Title: LOC694289 (Guanine nucleotide-binding protein G(s) subunit alpha) in Macaca mulatta [F6PUU7]

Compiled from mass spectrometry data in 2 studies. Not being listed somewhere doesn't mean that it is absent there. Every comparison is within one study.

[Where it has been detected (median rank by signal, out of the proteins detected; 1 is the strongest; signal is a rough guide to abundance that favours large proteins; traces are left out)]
• frontal pole — no. 34 of 6000 (1 study)
• supramarginal gyrus — no. 38 of 6200 (1 study)
• femoral artery — no. 330 of 3500 (1 study)
• carotid artery — no. 690 of 4500 (1 study)
• superior temporal gyrus — no. 820 of 6000 (1 study)
• uterus — no. 760 of 4800 (1 study)
• fallopian tube — no. 1200 of 6400 (1 study)
• ovary — no. 990 of 4400 (1 study)
• thymus — no. 1400 of 6800 (1 study)
• thyroid gland — no. 1300 of 5000 (1 study)
• duodenum — no. 1500 of 5900 (1 study)
• kidney — no. 1700 of 5900 (1 study)
• seminal plasma — no. 1000 of 1600 (1 study)